prmA Ribosomal protein L11 methyltransferase, Pseudomonas putida

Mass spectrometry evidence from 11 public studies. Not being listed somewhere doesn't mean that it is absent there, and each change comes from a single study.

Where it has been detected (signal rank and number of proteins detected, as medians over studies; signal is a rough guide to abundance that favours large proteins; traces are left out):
- cultured cells [rank 1200 of 2100 (11 studies, middle half 1100 to 1300)]

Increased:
- gacA deletion vs parent strain — engineered Pseudomonas putida KT2440 strain 2162 cells — 1.6-fold (n=4)

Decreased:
- acetate vs glucose as carbon source — Pseudomonas putida KT2440 wild-type strain cultures — 6.3-fold (n=3)

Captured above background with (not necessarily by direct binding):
- PQQ2 probe vs native PQQ — Pseudomonas putida KT2440 cells labeled in situ and enriched on streptavidin — 3.4-fold (n=4)
- PQQ4 probe vs native PQQ — Pseudomonas putida KT2440 cells labeled in situ and enriched on streptavidin — 2.4-fold (n=4)